Cricetulus griseus I79_023037 (Protein CTLA-2-beta)

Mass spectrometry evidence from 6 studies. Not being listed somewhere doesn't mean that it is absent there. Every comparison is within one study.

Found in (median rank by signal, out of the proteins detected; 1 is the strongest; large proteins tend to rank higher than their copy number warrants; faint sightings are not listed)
CHO cells: #100 of 1100 (1 study)
V79 cells: #1300 of 2200 (1 study)
CHO-K1 cells: #2400 of 4200 (2 studies, 1100 to 3800)

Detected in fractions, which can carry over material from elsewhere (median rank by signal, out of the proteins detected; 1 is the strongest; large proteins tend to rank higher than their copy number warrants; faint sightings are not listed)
CHO cells, subcellular fractions pooled: #470 of 4600 (1 study)
CHO cells, culture medium: #330 of 1400 (1 study)

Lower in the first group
concentrated feed (hyperosmolality) vs control medium addition, day 6 — CHO DP-12 cells in fed-batch suspension culture, day 6 — 3× (n=4)
concentrated feed (hyperosmolality) vs control medium addition, day 8 — CHO DP-12 cells in fed-batch suspension culture, day 8 — 3.7× (n=4)